Gallus gallus RNA helicase (DDX42) [Q5F485]

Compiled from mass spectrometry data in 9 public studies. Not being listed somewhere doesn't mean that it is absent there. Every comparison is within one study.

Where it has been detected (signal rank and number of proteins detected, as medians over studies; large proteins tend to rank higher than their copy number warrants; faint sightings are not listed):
• bursa of Fabricius (Gallus gallus with Reticuloendotheliosis virus); rank 640 of 5600 (1 study)
• midbrain; rank 1100 of 5800 (1 study)
• chondrogenic micromass culture; rank 1200 of 5900 (1 study)
• liver; rank 1200 of 5300 (1 study)
• DT40 cells; rank 1300 of 5100 (2 studies, 960 to 1600)
• brain; rank 1700 of 6300 (1 study)
• DF-1 cells; rank 1800 of 2800 (1 study)

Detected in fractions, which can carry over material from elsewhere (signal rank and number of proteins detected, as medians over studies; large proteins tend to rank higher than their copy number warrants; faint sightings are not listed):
• DT40 cells, chromatin; rank 650 of 4200 (1 study)

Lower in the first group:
• chondrogenic micromass cultures from chicken embryonic limb bud chondroprogenitor cells | day 15 vs day 1 of chondrogenic culture | 2.9x (n=3)
• chondrogenic micromass cultures from chicken embryonic limb bud chondroprogenitor cells | day 6 vs day 1 of chondrogenic culture | 1.6x (n=3)

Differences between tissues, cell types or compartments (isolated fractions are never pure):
• Gallus gallus embryo cells | migrasomes (collagen) vs cell body | 1.7x lower (n=3)
• Gallus gallus embryo cells | migrasomes (trypsin) vs cell body | 1.7x lower (n=2)